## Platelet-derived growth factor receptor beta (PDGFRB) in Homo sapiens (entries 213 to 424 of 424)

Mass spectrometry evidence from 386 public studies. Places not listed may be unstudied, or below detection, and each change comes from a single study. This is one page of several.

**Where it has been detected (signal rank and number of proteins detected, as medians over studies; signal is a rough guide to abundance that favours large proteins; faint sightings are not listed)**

• SK-N-SH cells (Homo sapiens with Severe acute respiratory syndrome coronavirus 2) — no. 3100 of 4600 (1 study)
• HCT116 cells — no. 4300 of 9000 (1 study)
• HPNE cells — no. 3200 of 4900 (1 study)
• placenta barrier model — no. 3800 of 7000 (1 study)
• metastatic pancreatic ductal adenocarcinoma tumor — no. 3800 of 7000 (1 study)
• exocrine pancreas — no. 3800 of 6700 (1 study)
• head and neck squamous cell carcinoma tumor — no. 4500 of 9200 (1 study)
• medulloblastoma — no. 4100 of 7700 (2 studies, 3000 to 5300)
• embryonic stem cells — no. 4500 of 9000 (3 studies, 3800 to 6200)
• pancreatic islets — no. 4000 of 6900 (1 study)
• A375 cells — no. 4600 of 9000 (1 study)
• colorectal tumor — no. 3900 of 6100 (3 studies, 1900 to 5100)
• BE(2)-C cells — no. 4400 of 7400 (1 study)
• liver metastasis — no. 4400 of 7000 (1 study)
• SEM cells — no. 4800 of 8100 (1 study)
• white matter — no. 4400 of 6900 (1 study)
• jejunal mucosa — no. 4400 of 6400 (1 study)
• medulloblastoma tumor — no. 5400 of 8300 (1 study)
• 1321N1 cells — no. 6900 of 11000 (1 study)
• Huh7 cells — no. 7500 of 11000 (1 study)

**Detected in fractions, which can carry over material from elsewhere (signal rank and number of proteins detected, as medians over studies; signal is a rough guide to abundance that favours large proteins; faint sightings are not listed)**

• pancreatic stellate cells, cell surface — no. 5 of 1800 (1 study)
• HFFF-TERT fibroblasts, cell surface — no. 11 of 1900 (2 studies)
• SEM cells, cell surface — no. 53 of 2400 (1 study)
• RS4;11 cells, cell surface — no. 65 of 2600 (1 study)
• HF-TERT fibroblasts, cell surface (Homo sapiens with human cytomegalovirus) — no. 90 of 1700 (1 study)
• BV-173 cells, cell surface — no. 120 of 2500 (1 study)
• trophectoderm stem cells, extracellular vesicles — no. 160 of 2300 (1 study)
• REH cells, cell surface — no. 180 of 2300 (1 study)
• placental mesenchymal stromal cells, extracellular vesicles — no. 110 of 880 (1 study)
• B-ALL cell lines, cell surface — no. 110 of 750 (1 study)
• SUP-B15 cells, cell surface — no. 200 of 2300 (1 study)
• ARPE-19 cells, extracellular vesicles — no. 170 of 1700 (1 study)
• cerebrospinal fluid, extracellular vesicles — no. 96 of 470 (1 study)
• cerebral cortex, microvessels — no. 380 of 6100 (1 study)
• SH-SY5Y cells, cell surface — no. 240 of 2300 (1 study)
• ARPE-19 cells, early endosomes — no. 270 of 2600 (1 study)
• vascular smooth muscle cells, extracellular vesicles — no. 370 of 3900 (1 study)
• BEL-1 cells, cell surface — no. 280 of 2300 (1 study)
• MRC-5 cells, membranes — no. 310 of 2800 (1 study)
• myoblasts, membranes — no. 340 of 3000 (1 study)
• carotid atherosclerotic plaque, extracellular vesicles — no. 200 of 980 (2 studies, 170 to 220)
• glomerulus, cellular fraction — no. 310 of 2300 (1 study)
• aortic valve, extracellular vesicles — no. 200 of 900 (1 study)
• mesenchymal stromal cells, extracellular vesicles — no. 320 of 2200 (1 study)
• stem cells from human exfoliated deciduous teeth, culture medium — no. 340 of 2100 (1 study)
• cardiac progenitor cells, extracellular vesicles — no. 230 of 960 (2 studies, 210 to 250)
• TOM-1 cells, cell surface — no. 360 of 2300 (1 study)
• fibroblasts, organelles — no. 640 of 6700 (1 study)
• fibroblasts, organelles (Homo sapiens with Murine respirovirus) — no. 700 of 6700 (1 study)
• virions (Human betaherpesvirus 5 with Homo sapiens) — no. 460 of 2800 (1 study)
• blood plasma, depleted of abundant proteins — no. 430 of 2200 (3 studies, 190 to 560)
• kidney organoids, cellular fraction — no. 600 of 4100 (1 study)
• IMR-90 cells, insoluble fraction — no. 800 of 7300 (1 study)
• NLF cells, plasma membrane — no. 660 of 4300 (1 study)
• ARPE-19 cells, late endosomes — no. 490 of 2400 (1 study)
• HIPEC cells, extracellular vesicles — no. 480 of 2200 (1 study)
• fibroblasts, mitochondria — no. 490 of 2300 (1 study)
• bone marrow mesenchymal stromal cells, culture medium — no. 450 of 1900 (1 study)
• PANC-1 cells, culture medium — no. 360 of 1200 (1 study)
• SK-N-BE(2)-C cells, plasma membrane — no. 780 of 4900 (1 study)
• spinal cord, synaptoneurosomes — no. 840 of 5500 (1 study)
• fibroblasts, mitochondria-enriched membranes — no. 640 of 3100 (1 study)
• NB-EBC1 cells, plasma membrane — no. 820 of 5000 (1 study)
• foreskin fibroblasts, cytoplasm — no. 900 of 5900 (1 study)
• brain microvessels, microvessels — no. 480 of 1600 (1 study)
• breast fibroblasts, extracellular vesicles — no. 520 of 1900 (1 study)
• iPSC-derived astrocytes, extracellular vesicles — no. 750 of 3600 (1 study)
• liver, microsomes — no. 780 of 3800 (1 study)
• HIPEC cells, extracellular vesicles (Homo sapiens with Human betaherpesvirus 5) — no. 600 of 2300 (1 study)
• lung, extracellular vesicles — no. 540 of 1800 (1 study)
• glioblastoma cells, mitochondria-associated membranes — no. 1100 of 7500 (1 study)
• dental pulp stem cells, culture medium — no. 630 of 2300 (1 study)
• SH-SY5Y cells, plasma membrane — no. 920 of 4600 (1 study)
• metastatic melanoma tissue, extracellular vesicles — no. 1100 of 6000 (1 study)
• ASC52telo cells, extracellular vesicles — no. 900 of 3700 (1 study)
• fibroblasts, nucleus (Homo sapiens with Murine respirovirus) — no. 1200 of 6600 (1 study)
• iPSC-derived astrocytes, extracellular vesicles (Homo sapiens with JC polyomavirus) — no. 920 of 3600 (1 study)
• fibroblasts, nucleus — no. 1300 of 6600 (1 study)
• Kelly cells, plasma membrane — no. 920 of 3400 (1 study)
• ascites, extracellular vesicles — no. 860 of 2900 (1 study)
• kidney organoids, extracellular matrix — no. 960 of 3500 (1 study)
• neuroblastoma xenograft, plasma membrane — no. 1200 of 4400 (1 study)
• engineered vascular tissue, ECM-enriched extract (guanidine) — no. 1900 of 7800 (1 study)
• engineered vascular tissue, soluble extract — no. 2100 of 8100 (1 study)

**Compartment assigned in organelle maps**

• plasma membrane — MRC-5 cells, HFFF2 cells, fibroblasts, U2OS cells, SGBS adipocytes, SGBS preadipocytes

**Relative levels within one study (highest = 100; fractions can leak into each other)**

• bone cancer cell lines 100, autonomic ganglia cancer cell lines 71, central nervous system cancer cell lines 65, soft tissue cancer cell lines 50, down to thyroid cancer cells 7
• MDA-MB-157 cells 100, CAL-51 cells 23, SUM149PT cells 17, HCC1419 cells 14, down to MCF7 cells 10
• hepatic stellate cells 100, liver sinusoidal endothelial cells 7
• foreskin fibroblasts 100, embryoid bodies 11, induced pluripotent stem cells 10
• foreskin fibroblasts 100, embryoid bodies 36, embryonic stem cells 26
• foreskin fibroblasts 100, embryonic stem cells 53, embryoid bodies 49
• SEM cells cell surface 100, RS4;11 cells cell surface 72, BV-173 cells cell surface 34, REH cells cell surface 31, down to KOPN-8 cells cell surface 1
• adipose-derived mesenchymal stromal cells extracellular vesicles 100, dermal fibroblasts extracellular vesicles 57, adipose-derived mesenchymal stromal cells culture medium 9, dermal fibroblasts culture medium 8
• SEM cells 100, RCH-ACV cells 79, 697 cells 77, COG-LL-402h cells 76, down to PF-382 cells 17
• foreskin fibroblasts 100, 2102Ep cells 2
• fractions of trophectoderm stem cells: extracellular vesicles 100, nanovesicles 2
• stromal vascular fraction 100, white adipose tissue 48
• RPE1 cells 100, U2OS cells 47, HEK293T cells 6, HCT116 cells 4
• GAMG cells 100, U2OS cells 29, LNCaP cells 2, MCF7 cells 1, down to HEK293 cells 1
• GIN28 cells 100, astrocytes 45, GIN8 cells 16
• GIN28 cells membranes 100, astrocytes membranes 50, GIN8 cells membranes 18, GIN31 cells membranes 16

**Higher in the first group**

• 6 Gy irradiation (48 h) vs untreated, in PBRM1 knockout cells — human 1BR3-hTERT immortalized fibroblasts — 3× (n=2)
• 3D culture vs 2D adherent culture, control shGFP cells — human A673 Ewing sarcoma cells — 1.6× (n=3)
• doxycycline-induced EWSR1-FLI1 knockdown vs untreated — human A673 Ewing sarcoma cells with doxycycline-inducible EWSR1-FLI1 shRNA — 1.7× (n=3)
• osteogenic induction for 14 days vs growth medium (day 0), mock control cells — human ASC/TERT1 adipose-derived mesenchymal stem cells carrying an empty vector — 1.9× (n=3)
• colorectal cancer vs adenoma — colorectal carcinoma tissue vs colorectal adenoma tissue — 2.8× (n=30)
• conversion into adipocyte-like cells vs non-converted fibroblasts — normal human dermal fibroblasts cultured in vitro — 2.7× (n=6)
• embryoid body differentiation vs undifferentiated stem cells — embryoid bodies differentiated from human H9 embryonic stem cells vs human H9 embryonic stem cells — 1.3× (n=3)
• doxycycline-induced EWSR1-FLI1 knockdown vs untreated — human EW-22 Ewing sarcoma cells with doxycycline-inducible EWSR1-FLI1 shRNA — 2.3× (n=3)
• MG132 (from 2 h after infection) vs no MG132, in vaccinia virus infection at 12 h — human HFFF-TERT fibroblasts — 1.7× (n=3)
• RSL3 vs vehicle (DMSO) — human HT-1080 fibrosarcoma cells — 1.5× (n=3)
• 10 mM FAC vs untreated — human Huh7 hepatoma cells — 2× (n=4)
• 10 mM FAC with copper vs untreated — human Huh7 hepatoma cells — 1.6× (n=4)
• serum starvation (0.01% FBS, 1 day) vs complete medium — proliferative early-passage human IMR90 lung fibroblasts — 1.9× (n=3)
• Ngn2-induced neurons (18 days) vs hiPSCs — human hiPSC-derived Ngn2-induced neurons vs human hiPSCs — 20× (n=2)
• iPSC-derived endothelial cells (day 21) vs undifferentiated iPSCs — human iPSC-derived endothelial cells vs human induced pluripotent stem cells — 5.5× (n=3)
• differentiation day 2 (48 h) vs proliferating myoblasts (day -1) — immortalized human KM155C25 skeletal muscle satellite cells — 1.4× (n=3)
• differentiation day 3 (72 h) vs proliferating myoblasts (day -1) — immortalized human KM155C25 skeletal muscle satellite cells — 1.6× (n=3)
• differentiation day 4 (96 h) vs proliferating myoblasts (day -1) — immortalized human KM155C25 skeletal muscle satellite cells — 1.8× (n=3)
• aortic valve stenosis vs mitral valve regurgitation — left ventricular myocardial tissue of human adults — 2× (n=17)
• TGF-β1 vs untreated — human LX-2 hepatic stellate cell line lysates — 2× (n=6)
• cisplatin-resistant vs cisplatin-sensitive — human MDA-MB-231 triple-negative breast cancer cells — 2.1× (n=3)
• cisplatin-resistant vs cisplatin-sensitive — human MDA-MB-231 triple-negative breast cancer cells — 2.4× (n=3)
• day 10 vs day 1 of differentiation, without IGF1 — primary human myotubes differentiated in culture from skeletal muscle myoblasts in serum-free medium — 2.5× (n=4)
• day 10 vs day 1 of differentiation, with IGF1 — primary human myotubes differentiated in culture from skeletal muscle myoblasts in serum-free medium — 2× (n=4)
• TGFb1 (20 ng/ml, 5 h) vs untreated, both with control siRNA — conditioned medium of immortalized Duchenne muscular dystrophy human myotubes — 3.4× (n=3)
• TGFb1 (20 ng/ml, 5 h) vs untreated, both with SETDB1 knockdown — conditioned medium of immortalized Duchenne muscular dystrophy human myotubes — 2.8× (n=3)
• day 59 duct-like organoids vs day 13 pancreatic progenitors — pancreatic cells differentiated in vitro from human embryonic stem cell line HUES8 — 1.6× (n=3)
• CHI3L1 overexpression vs empty vector — patient-derived glioblastoma cell lines grown as neurospheres — quantified only in CHI3L1 overexpression (n=5)
• day 3 vs day 0 of neuronal induction, 2D culture — human ReNcell neural stem cells differentiated into neurons — 2.7× (n=2)
• day 8 vs day 0 of neuronal induction, 2D culture — human ReNcell neural stem cells differentiated into neurons — 2.6× (n=2)
• day 18 vs day 0 of neuronal induction, 2D culture — human ReNcell neural stem cells differentiated into neurons — 2× (n=2)
• day 3 vs day 0 of neuronal induction, 3D culture — human ReNcell neural stem cells differentiated into neurons — 2.1× (n=2); this study has 2 more such comparisons
• EZH2 inhibitor vs DMSO — human SU-DHL-6 diffuse large B cell lymphoma cells — 19× (n=4)
• DOT1L inhibitor plus EZH2 inhibitor vs DMSO — human SU-DHL-6 diffuse large B cell lymphoma cells — 18× (n=4)
• early-onset Alzheimer's disease vs age-matched cognitively unimpaired younger controls — post-mortem middle temporal lobe grey matter from human donors — 1.5× (n=11)
• RAD23B siRNA vs non-targeting control siRNA, in etoposide-induced senescent cells — human WI-38 fibroblasts made senescent by etoposide treatment — 1.4× (n=4)

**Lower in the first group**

• adrenocortical tumour vs normal adrenal tissue — adrenal gland tissue from children — 3.6× (n=32)
• about 31-33 weeks vs about 20 weeks of gestation — albumin-depleted amniotic fluid from pregnant women — 1.4× (n=7)
• STM METTL3 inhibitor vs DMSO — cultured human cells — 1.4× (n=4)
• rosiglitazone vs solvent control — adipocytes differentiated in culture from stromal vascular fraction cells of human subcutaneous adipose tissue — 3× (n=7)
• neoplastic parenchyma vs histologically healthy acinar parenchyma — microdissected parenchymal regions of pancreas from pancreatic ductal adenocarcinoma patients — 2× (n=9)
• HSV-1 infection 36 h vs 0 h — human gingival fibroblasts cultured in vitro — 2.1× (n=3)
• HSV-1 infection 48 h vs 0 h — human gingival fibroblasts cultured in vitro — 2× (n=3)
• HSV-1 infection 72 h vs 0 h — human gingival fibroblasts cultured in vitro — 2.2× (n=3)
• follistatin vs untreated — human embryonic stem cell-derived skeletal muscle myotubes (GENEA016 line) differentiated in culture — 1.5× (n=3)
• HCMV infection (48 h) vs mock, in wild-type cells — human HFF-1 foreskin fibroblasts — 2.4× (n=4)
• HCMV infection (72 h) vs mock, in wild-type cells — human HFF-1 foreskin fibroblasts — 3× (n=4)
• HCMV infection (48 h) vs mock, in ZAP knockout cells — human HFF-1 foreskin fibroblasts — 2.5× (n=4)
• HCMV infection (72 h) vs mock, in ZAP knockout cells — human HFF-1 foreskin fibroblasts — 4.2× (n=4)
• vaccinia virus 12 h vs 18 h mock — human HFFF-TERT fibroblasts — 1.4× (n=3)
• vaccinia virus 18 h vs 18 h mock — human HFFF-TERT fibroblasts — 1.5× (n=3)
• vaccinia virus infection (18 h) vs mock — human HFFF-TERT fibroblasts, cell-surface glycoprotein enrichment — 1.6× (n=2)
• narciclasine (24 h) vs DMSO — human HMC3 microglial cells — 2.8× (n=3)
• 6 h (S phase) vs 0 h after release from palbociclib arrest — human hTERT-RPE-1 cells synchronised with palbociclib — 1.4× (n=2)
• 10 h (G2) vs 0 h after release from palbociclib arrest — human hTERT-RPE-1 cells synchronised with palbociclib — 1.6× (n=2)
• 15 h (M/early G1) vs 0 h after release from palbociclib arrest — human hTERT-RPE-1 cells synchronised with palbociclib — 1.8× (n=2)
• Inflachromene (5 days) vs untreated — proliferative early-passage human IMR90 lung fibroblasts — 2.1× (n=3)
• DMAG-17 (3 days) vs untreated — proliferative early-passage human IMR90 lung fibroblasts — 1.9× (n=3)
• hydrogen peroxide (2 h, lysed 24 h later) vs untreated — proliferative early-passage human IMR90 lung fibroblasts — 2.7× (n=3)
• iPSC 201B7 vs parental dermal fibroblasts — human induced pluripotent stem cells 201B7 vs human dermal fibroblasts HDF1388 in culture — 65× (n=3)
• day 60 vs day 5 of maturation, cTnC D65A mutant — human iPSC-derived cardiomyocytes — 2.7× (n=3)
• day 3 of neuronal differentiation vs undifferentiated iPSCs — human KOLF2.1J iPSCs differentiated into neurons in culture — 3× (n=5)
• PUM2 siRNA vs non-targeting siRNA — human KGN granulosa tumor cells — 1.6× (n=3)
• hepatocellular carcinoma vs intrahepatic cholangiocarcinoma on normal liver — fresh-frozen tumour tissue from patients with liver or bile duct cancers — 2.8× (n=6)
• 12 h after enzymatic dissociation vs undissociated monolayer — human induced pluripotent stem cell-derived retinal pigment epithelium monolayers — 1.3× (n=3)
• 48 h after enzymatic dissociation vs undissociated monolayer — human induced pluripotent stem cell-derived retinal pigment epithelium monolayers — 1.4× (n=3)
• enlarged cells vs contact-inhibited cells, both in palbociclib for 6 days — human RPE1 cells arrested in G1 with palbociclib — 1.5× (n=3)
• retinoic acid (7 days) vs vehicle — human SH-SY5Y neuroblastoma cells — 2× (n=3)
• differentiated vs undifferentiated, wild type — human SH-SY5Y neuroblastoma cells — 3.2× (n=3)
• FT671 vs DMSO, undifferentiated — human SH-SY5Y neuroblastoma cells — 1.7× (n=3)
• retinoic acid then retinoic acid plus TPA in 3% FBS for 6 days vs undifferentiated — human SH-SY5Y neuroblastoma cells — 1.5× (n=3)
• differentiation for 10 days vs undifferentiated, wild type — human SH-SY5Y neuroblastoma cells — 3.1× (n=3)
• CKD stage 3 vs healthy controls — urine of adult people — 4.9× (n=6)
• CKD stage 5 vs healthy controls — urine of adult people — 17× (n=6)
• CKD stage 5 vs CKD stage 1 — urine of adult people — 8.8× (n=9)
• recipients 4 weeks after transplantation vs donors before transplantation — urine of people in living kidney transplantation — 2.2× (n=23)
• fibroid vs myometrium — uterine fibroid tissue from women undergoing surgery vs uterine myometrium tissue from women undergoing surgery for uterine fibroids — 1.3× (n=39)
• reconditioning with whole blood vs decellularized — tissue-engineered human veins — 1.4× (n=15)

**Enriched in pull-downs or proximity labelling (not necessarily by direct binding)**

• extracellular vesicles vs conditioned medium — extracellular vesicles from primary human adipose-derived stem/stromal cells cultured in serum-free medium vs conditioned medium of primary human adipose-derived stem/stromal cells cultured in serum-free medium — 12× (n=3)
• extracellular vesicles vs conditioned medium — extracellular vesicles from primary human dermal fibroblasts cultured in serum-free medium vs conditioned medium of primary human dermal fibroblasts cultured in serum-free medium — 6.8× (n=3)
• V5-MOSPD2 pull-down vs untagged control pull-down — anti-V5 nanobody pull-downs from Toxoplasma gondii ME49-infected human foreskin fibroblasts — quantified only in V5-MOSPD2 bait (n=2)
• STAT2-TurboID vs TurboID-GFP, both with IFN-α2 for 20 min — streptavidin pull-downs of biotinylated proteins from human MRC-5/hTERT lung fibroblasts expressing TurboID fusions — 7.8× (n=3)
• TYK2-TurboID vs TurboID-GFP-NES, both with IFN-α2 for 20 min — streptavidin pull-downs of biotinylated proteins from human MRC-5/hTERT lung fibroblasts expressing TurboID fusions — 15× (n=3)
• TYK2-TurboID vs TurboID-GFP-NES, both with IFN-α2 for 120 min — streptavidin pull-downs of biotinylated proteins from human MRC-5/hTERT lung fibroblasts expressing TurboID fusions — 11× (n=3)
• surface-biotinylated capture vs control capture, normoxia — streptavidin pull-downs from human U87MG glioma cells — 7.5× (n=3)
• surface-biotinylated capture vs control capture, hypoxia — streptavidin pull-downs from human U87MG glioma cells — 7× (n=3)
• endocytosed biotinylated capture vs control capture, normoxia — streptavidin pull-downs from human U87MG glioma cells — 3.5× (n=3)
• endocytosed biotinylated capture vs control capture, hypoxia — streptavidin pull-downs from human U87MG glioma cells — 4.1× (n=3)

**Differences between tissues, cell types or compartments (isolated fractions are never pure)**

• embryonal carcinoma cells vs foreskin fibroblasts — Homo sapiens — 47× lower (n=3)
• adipocyte-fraction EVs vs stromal vascular fraction EVs — Homo sapiens extracellular vesicles — 2.6× lower (n=11)
• primary adipocytes vs stromal vascular fraction — Homo sapiens — 5.5× lower (n=7)
• cancer-associated fibroblasts vs cancer cell lines — Homo sapiens — 47× higher (n=3)
• P1 subpopulation vs unfractionated bulk sEVs — Homo sapiens cardiac progenitor cells extracellular vesicles — 2.6× higher (n=4)
• P1 vs P2 subpopulation — small extracellular vesicles from human cardiac progenitor cell cultures, SEC-separated — 2.1× higher (n=4)
• P3 vs P2 subpopulation — small extracellular vesicles from human cardiac progenitor cell cultures, SEC-separated — 1.8× lower (n=4)
• isolated cerebral vessels vs bulk cortical tissue — cortical brain tissue of healthy adult humans — 19× higher (n=4)
• embryonic stem cells vs foreskin fibroblasts — Homo sapiens — quantified only in Fibroblasts (n=3)
• fibroblasts vs iPSCs — Homo sapiens — 10× higher (n=3)
• foreskin fibroblasts vs H9 embryonic stem cells — Homo sapiens — 3.8× higher (n=3)
• foreskin fibroblasts vs HS980 embryonic stem cells — Homo sapiens — 1.9× higher (n=3)
• nuclear vs cytoplasmic fraction, mock-infected — Homo sapiens foreskin fibroblasts — 1.6× lower (n=3)
• hepatic stellate cells vs hepatocytes — Homo sapiens — quantified only in Stellate cells (n=3)
• extracellular vesicle fraction vs soluble factor fraction — serum-free conditioned medium of human MRC5 lung fibroblasts — 4.2× higher (n=5)
• stroma vs tumor epithelium — Homo sapiens — 4× higher (n=15)
• RS4;11 B-ALL cells vs EBV B lymphoblastoid cells — Homo sapiens cell surface — 89× higher (n=3)
• whole adipose tissue vs stromal vascular fraction — Homo sapiens — 2× lower (n=7)

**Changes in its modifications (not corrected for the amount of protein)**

• K707 ubiquitination (GlyGly-lysine) (P09619): TRAF7 knockdown vs GFP shRNA control — human meningeal cells derived from primary cells, cultured in vitro — 2.6× lower (n=3)
• S1104 phosphorylation (P09619): DYRK1A(WT)-SFB overexpression vs parental — human RPE-1 retinal pigment epithelial cells — 1.7× higher (n=4)
• S1104 phosphorylation (P09619): kinase-dead DYRK1A(K188R)-SFB vs wild-type DYRK1A-SFB overexpression — human RPE-1 retinal pigment epithelial cells — 3.7× lower (n=4)
• T628 phosphorylation (P09619): 10% serum (10 min) vs untreated — human cardiac myocytes (HCM) in culture — 2× lower (n=4)
• Y683 phosphotyrosine (P09619): ETC-159 (56 h) vs vehicle — orthotopic xenograft tumours of human HPAF-II pancreatic cancer cells in NSG mice — quantified only in vehicle (n=5)